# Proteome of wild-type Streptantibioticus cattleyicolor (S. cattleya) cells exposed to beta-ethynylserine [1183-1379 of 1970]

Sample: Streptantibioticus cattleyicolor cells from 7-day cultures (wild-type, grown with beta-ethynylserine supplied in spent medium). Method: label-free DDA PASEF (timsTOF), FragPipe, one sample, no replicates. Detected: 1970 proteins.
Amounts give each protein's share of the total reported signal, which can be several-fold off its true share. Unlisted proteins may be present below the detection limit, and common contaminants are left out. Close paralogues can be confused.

ABC-2 type transport system permease protein (SCATT_p10030) [F8JN53]: 0.012%; Fluoroacetyl coenzyme A thioesterase (SCATT_41470) [F8JPF9]: 0.012%; ABC transporter permease protein (SCATT_46690) [F8JWP3]: 0.012%; Amidohydrolase (SCATT_50930) [F8K1H0]: 0.012%; Ribonuclease VapC (vapC) [F8K3F1]: 0.012%; PTS system, fructose-specific IIABC components (SCATT_20120) [F8JVA5]: 0.012%; Amine oxidase (SCATT_50430) [F8K0K8]: 0.012%; Oxidoreductase (SCATT_p02300) [G8XEX2]: 0.012%; Rhizobactin siderophore biosynthesis protein rhbC (SCATT_45610) [G8X0L7]: 0.012%; ABC transporter ATP-binding protein (SCATT_40440) [G8WXA5]: 0.012%; Peptidyl-tRNA hydrolase (pth) [G8WZI8]: 0.012%; ArsR family transcriptional regulator (SCATT_04100) [F8JPT2]: 0.012%; RNA-binding protein (SCATT_12670) [F8K0X1]: 0.012%; Secreted subtilisin-like protease (SCATT_10170) [F8JY06]: 0.012%; Cobalamin-independent methionine synthase MetE C-terminal/archaeal domain-containing protein (SCATT_43090) [F8K564]: 0.012%; Hydroxyglutarate oxidase (SCATT_33840) [F8JWH6]: 0.012%; [acyl-carrier-protein] S-malonyltransferase (SCATT_14920) [F8K4A9]: 0.012%; DUF5667 domain-containing protein (SCATT_34050) [F8K2X0]: 0.012%; Two component transcriptional regulator, LuxR family (SCATT_20020) [F8JZR3]: 0.012%; ATP synthase epsilon chain (atpC) [F8JQ92]: 0.012%; Phage tail protein (SCATT_p13590) [F8JLF3]: 0.012%; Tagatose-bisphosphate aldolase (SCATT_24430) [F8K040]: 0.012%; Lipase (SCATT_33060) [F8JVH7]: 0.012%; LacI-family transcriptional regulator (SCATT_25440) [F8K143]: 0.012%; Uncharacterized protein (SCATT_42220) [F8K548]: 0.012%; GTPase Obg (obg) [F8JPV0]: 0.012%; Carbamoyl-phosphate synthase small chain (carA) [F8K4Y9]: 0.012%; tRNA-binding domain-containing protein (SCATT_32550) [F8K2V2]: 0.012%; Putative adhesin domain-containing protein (SCATT_p01150) [F8JLH8]: 0.012%; Uncharacterized protein (SCATT_50630) [F8K1E0]: 0.012%.
Acyl-CoA dehydrogenase (SCATT_48500) [F8JYK4]: 0.012%; UPF0336 protein SCATT_35420 (SCATT_35420) [F8JYB9]: 0.011%; Protein-L-isoaspartate O-methyltransferase (SCATT_32330) [F8JUI3]: 0.011%; Magnesium or manganese-dependent protein phosphatase (SCATT_07450) [F8JV34]: 0.011%; Polymerase nucleotidyl transferase domain-containing protein (SCATT_50100) [F8K0H9]: 0.011%; HTH tetR-type domain-containing protein (SCATT_p02250) [F8JKT1]: 0.011%; (P)ppGpp synthetase I, SpoT/RelA (SCATT_53070) [G8X3S4]: 0.011%; phospholipase C (SCATT_48950) [F8JYN8]: 0.011%; 4-hydroxy-tetrahydrodipicolinate synthase (dapA) [F8JUQ3]: 0.011%; Integral membrane protein (SCATT_36950) [G8X075]: 0.011%; Putative DNA hydrolase (SCATT_45870) [F8JVP7]: 0.011%; UDP-glucose 4-epimerase (SCATT_42240) [G8X361]: 0.011%; Uncharacterized protein (SCATT_36880) [F8K074]: 0.011%; Purine nucleoside phosphorylase (SCATT_11980) [G8WRJ2]: 0.011%; Putative extracellular solute-binding protein (Transport system associated) (SCATT_08250) [F8JW26]: 0.011%; Adenylosuccinate lyase (SCATT_03710) [F8JPP9]: 0.011%; NADPH-ferredoxin reductase (SCATT_08430) [F8JW46]: 0.011%; NmrA family protein (SCATT_01990) [F8K432]: 0.011%; 2-deoxy-scyllo-inosamine dehydrogenase (SCATT_04470) [F8JQT5]: 0.011%; Aminopeptidase N (SCATT_55790) [F8JSP4]: 0.011%; ATP-GTP binding protein (SCATT_43610) [G8WUW8]: 0.011%; N-acetyltransferase domain-containing protein (SCATT_17410) [F8JR23]: 0.011%; Radical SAM domain/B12 binding domain protein (SCATT_p11100) [G8XEE9]: 0.011%; ATP/GTP binding protein (SCATT_44680) [F8JTR9]: 0.011%; Esterase (SCATT_54500) [F8JQH8]: 0.011%; Cell wall-active antibiotics response LiaF-like C-terminal domain-containing protein (SCATT_38990) [G8WSN5]: 0.011%; 3-hydroxyacyl-CoA dehydrogenase NAD-binding protein (SCATT_48550) [G8WXS6]: 0.011%; DUF985 domain-containing protein (SCATT_p02670) [F8JKQ0]: 0.011%; ECF subfamily RNA polymerase sigma factor (SCATT_34060) [G8WSE3]: 0.011%; NAD-dependent epimerase/dehydratase (SCATT_55510) [F8JRN4]: 0.011%.
biotin carboxylase (SCATT_18500) [F8JSA5]: 0.011%; Oxidoreductase (SCATT_47520) [F8JXM1]: 0.011%; TetR-family transcriptional regulator (SCATT_50740) [F8K1E9]: 0.011%; Tetratricopeptide TPR_4 (SCATT_26950) [G8X2F0]: 0.011%; Trypsin-co-occurring domain-containing protein (SCATT_41070) [F8JPC6]: 0.011%; Phosphoribosylformylglycinamidine cyclo-ligase (purM) [F8JVL6]: 0.011%; Cytochrome P450 monooxygenase CYP185A1 (SCATT_p11230) [F8JMK1]: 0.011%; Putative exported short chain dehydrogenase (SCATT_p00360) [F8JLW5]: 0.011%; Acyl-CoA dehydrogenase (SCATT_53870) [F8JPI9]: 0.011%; DUF1684 domain-containing protein (SCATT_09300) [F8JX30]: 0.011%; Putative penicillin acylase (SCATT_p11050) [F8JMR6]: 0.011%; Glycosyl transferase (SCATT_20340) [F8JVC6]: 0.011%; Putative large secreted protein (SCATT_10720) [F8JYX2]: 0.011%; Transport ATPase (SCATT_57310) [F8JT04]: 0.011%; Glucokinase (SCATT_12540) [F8K0W0]: 0.011%; Indole-3-glycerol phosphate synthase (SCATT_46990) [F8JWR9]: 0.011%; DUF1963 domain-containing protein (SCATT_00950) [F8K2Y0]: 0.011%; Uncharacterized protein (SCATT_p16570) [F8JK14]: 0.011%; Aminotransferase (SCATT_p02870) [G8XF29]: 0.011%; ABC transporter solute-binding protein (SCATT_24380) [F8K036]: 0.011%; SAM-dependent methyltransferase (SCATT_44250) [F8JTM9]: 0.011%; CvhE (SCATT_32100) [F8JTL0]: 0.011%; Putative aldo/keto reductase (SCATT_p15490) [G8XH24]: 0.011%; Putative RNA methyltransferase (SCATT_46450) [F8JVV1]: 0.011%; Transcription termination/antitermination protein NusG (nusG) [F8JYC6]: 0.011%; Glycosyl transferase (SCATT_53940) [F8JPJ6]: 0.011%; FAD-linked oxidoreductase (SCATT_46190) [G8X3D9]: 0.011%; Integral membrane protein (SCATT_40280) [F8K4P3]: 0.011%; Signal transduction histidine-protein kinase/phosphatase MprB (SCATT_43640) [F8K566]: 0.011%; ABC transporter related protein (SCATT_10540) [G8WNV3]: 0.011%.
Putative integral membrane protein (SCATT_38670) [F8K2E6]: 0.011%; UPF0182 protein SCATT_40550 (SCATT_40550) [F8K4R6]: 0.011%; Helix-turn-helix domain-containing protein (SCATT_38230) [G8WR37]: 0.011%; Uncharacterized protein (SCATT_p16600) [G8XHL6]: 0.011%; Putative glycosyl hydrolase (SCATT_09740) [F8JX63]: 0.011%; Aspartate aminotransferase (SCATT_10570) [F8JYV7]: 0.011%; NAD(P)-binding domain-containing protein (SCATT_45760) [F8JVN7]: 0.011%; Metalloprotease (SCATT_44740) [F8JTS5]: 0.011%; 5-formyltetrahydrofolate cyclo-ligase (SCATT_03730) [F8JPQ1]: 0.011%; Integral membrane protein (SCATT_38820) [F8K2G2]: 0.01%; Uncharacterized protein (SCATT_p10770) [F8JMU2]: 0.01%; RNA helicase (SCATT_40070) [G8WUT5]: 0.01%; Transcriptional regulator, PadR-like family (SCATT_p02570) [G8XEZ9]: 0.01%; Putative NAD-dependent epimerase/dehydratase (SCATT_40490) [F8K4R1]: 0.01%; 4-alpha-glucanotransferase (SCATT_17540) [F8JZP4]: 0.01%; Phosphoribosylamine-glycine ligase (SCATT_33330) [F8JVK6]: 0.01%; Large membrane protein (SCATT_12850) [G8WTL3]: 0.01%; 5-deoxy-glucuronate isomerase (SCATT_47960) [F8JXR2]: 0.01%; Magnesium or manganese-dependent protein phosphatase (SCATT_39420) [F8K3J4]: 0.01%; D-aminoacylase (SCATT_38530) [F8K2D2]: 0.01%; UDP-glucose 4-epimerase (SCATT_09450) [F8JX39]: 0.01%; Uncharacterized protein (SCATT_30280) [F8JR96]: 0.01%; Carboxylic ester hydrolase (SCATT_p15280) [G8XH03]: 0.01%; Putative Sfp type phosphopantetheinyl transferase (SCATT_50760) [F8K1F1]: 0.01%; Uncharacterized protein (SCATT_05290) [F8JRZ0]: 0.01%; UDP-N-acetylmuramoylalanine--D-glutamate ligase (murD) [G8WRJ7]: 0.01%; Uncharacterized protein (SCATT_45460) [G8X0K3]: 0.01%; Kynureninase (kynU) [F8JVJ1]: 0.01%; NADH-quinone oxidoreductase subunit N (nuoN) [G8WUG7]: 0.01%; Glycerophosphoryl diester phosphodiesterase (SCATT_08240) [F8JW25]: 0.01%.
Protein-L-isoaspartate O-methyltransferase (SCATT_05400) [F8JS00]: 0.01%; Xanthine/uracil/vitamin C permease (SCATT_23990) [F8JZ94]: 0.01%; Calcineurin-like phosphoesterase domain-containing protein (SCATT_p08910) [F8JNF1]: 0.01%; Phosphatidylglycerol--prolipoprotein diacylglyceryl transferase (lgt) [F8JZU0]: 0.01%; Integral membrane protein (SCATT_42270) [F8JQD1]: 0.01%; Transcriptional regulator, winged helix family (SCATT_57080) [F8JTY4]: 0.01%; Calcineurin-like phosphoesterase domain-containing protein (SCATT_28810) [G8WQN8]: 0.01%; Transcriptional regulator ccaR-like protein (SCATT_p08950) [F8JNE8]: 0.0099%; Mini-circle protein (SCATT_53860) [G8WVK0]: 0.0099%; Dolichyl-phosphate-mannose--protein mannosyltransferase (SCATT_21380) [F8JWD6]: 0.0099%; GTPase HflX (hflX) [F8JUU2]: 0.0099%; Oxidoreductase alpha (Molybdopterin) subunit (SCATT_11330) [F8JZ22]: 0.0099%; 2,3,4,5-tetrahydropyridine-2,6-dicarboxylate N-succinyltransferase (dapD) [F8JYX4]: 0.0099%; Integral membrane protein (SCATT_13150) [F8K1Z5]: 0.0099%; histidine kinase (SCATT_45440) [F8JQN4]: 0.0098%; NAD-dependent epimerase/dehydratase domain-containing protein (SCATT_10700) [F8JYW9]: 0.0098%; Transferase (SCATT_09600) [F8JX52]: 0.0098%; Uncharacterized protein (SCATT_10890) [F8JYY8]: 0.0098%; HTTM domain-containing protein (SCATT_30570) [F8JSB4]: 0.0097%; Ribosomal RNA small subunit methyltransferase A (rsmA) [F8JWD3]: 0.0097%; Putative cyclopropane fatty acid synthase (SCATT_20900) [F8JW92]: 0.0097%; Uncharacterized protein (SCATT_23730) [G8WRY4]: 0.0097%; Organic hydroperoxide resistance protein (SCATT_15050) [G8X1Z0]: 0.0097%; Alkaline D-peptidase (SCATT_p07420) [F8JIX9]: 0.0097%; Uncharacterized protein (SCATT_17150) [G8WP53]: 0.0096%; 5-methylcytosine-specific restriction enzyme subunit McrC (SCATT_38450) [G8WR59]: 0.0096%; ATP-dependent DNA helicase (SCATT_36800) [F8JZG6]: 0.0096%; Pyridoxine/pyridoxamine 5'-phosphate oxidase (pdxH) [G8WRZ4]: 0.0095%; Uridylate kinase (pyrH) [F8JTQ0]: 0.0095%; Thioredoxin reductase (SCATT_28310) [F8JP55]: 0.0095%.
KsbA (SCATT_57830) [G8X1C6]: 0.0095%; Small ribosomal subunit protein bS20 (rpsT) [F8JP29]: 0.0095%; S-adenosyl methyltransferase (SCATT_55600) [F8JRP2]: 0.0095%; Protein translocase subunit SecY (secY) [F8JYG9]: 0.0094%; 2-dehydro-3-deoxyphosphogluconate aldolase/4-hydroxy-2-oxoglutarate aldolase (SCATT_47850) [F8JXQ3]: 0.0094%; Peptidyl-prolyl cis-trans isomerase (SCATT_30900) [F8JSE4]: 0.0094%; Putative ATP/GTP binding protein (SCATT_24170) [F8K016]: 0.0094%; Peptidase M16 domain protein (SCATT_45050) [G8WXP6]: 0.0093%; UTP--glucose-1-phosphate uridylyltransferase (SCATT_21770) [G8X2B2]: 0.0093%; Transcriptional regulator, TetR family (SCATT_18690) [F8JT91]: 0.0093%; Barstar (barnase inhibitor) domain-containing protein (SCATT_53550) [F8K503]: 0.0092%; Transcriptional regulator, MarR family (SCATT_p01540) [F8JL71]: 0.0092%; methylmalonyl-CoA mutase (SCATT_42170) [F8K546]: 0.0092%; Pyrroline-5-carboxylate reductase (proC) [F8K269]: 0.0092%; MIP18 family-like domain-containing protein (SCATT_10760) [F8JYX5]: 0.0091%; Cystathionine gamma-synthase (SCATT_38260) [F8K1B8]: 0.0091%; FMN-dependent monooxygenase (SCATT_14080) [G8WWC3]: 0.0091%; Recombination factor protein RarA (SCATT_53140) [F8K4W6]: 0.0091%; Putative oxidoreductase (SCATT_19540) [G8WTY0]: 0.0091%; TIR protein (SCATT_18010) [F8JS63]: 0.009%; 2-C-methyl-D-erythritol 2,4-cyclodiphosphate synthase (ispF) [F8K060]: 0.009%; ESAT-6-like protein (SCATT_34570) [F8JXE9]: 0.0089%; Putative penicillin-binding protein (SCATT_18950) [F8JTB6]: 0.0089%; ATP-dependent Clp protease ATP-binding subunit ClpX (clpX) [F8JYU9]: 0.0089%; rRNA methyltransferase (SCATT_41390) [F8JPF3]: 0.0089%; DUF475 domain-containing protein (SCATT_14760) [F8K494]: 0.0088%; Phosphate-specific transport system accessory protein PhoU (SCATT_24790) [F8K065]: 0.0088%; Endonuclease III (nth) [F8K1P6]: 0.0088%; Amidohydrolase-related domain-containing protein (SCATT_10580) [G8WNV5]: 0.0088%; Uncharacterized protein (SCATT_24800) [G8WU29]: 0.0088%.
Acetolactate synthase (SCATT_43230) [G8WSY9]: 0.0087%; L-lysine 6-transaminase (SCATT_56850) [F8JTW6]: 0.0087%; Alpha-amylase (SCATT_47090) [F8JWS6]: 0.0087%; Transmembrane protein (SCATT_57290) [F8JU00]: 0.0087%; Ribosomal RNA small subunit methyltransferase G (rsmG) [G8WWX4]: 0.0087%; Thioredoxin (SCATT_31220) [F8JSG6]: 0.0087%; Acetylglutamate kinase (argB) [F8K3S4]: 0.0086%; Integral membrane transport protein (SCATT_19910) [F8JUF2]: 0.0086%; Transcriptional regulator (SCATT_12700) [F8K0X3]: 0.0086%; Putative epimerase (SCATT_34030) [F8JWJ2]: 0.0086%; PknH-like extracellular domain-containing protein (SCATT_15890) [F8JP14]: 0.0086%; Two-component regulator (SCATT_45160) [F8JUQ8]: 0.0086%; TIGR02677 family protein (SCATT_26980) [F8K3F3]: 0.0085%; Lipoprotein oligopeptide binding protein (SCATT_51550) [F8K2L5]: 0.0085%; ROK-family transcriptional regulator (SCATT_17630) [G8WQ74]: 0.0085%; Dehydrogenase (SCATT_34240) [F8K3W6]: 0.0085%; UvrABC system protein C (uvrC) [F8JZ00]: 0.0085%.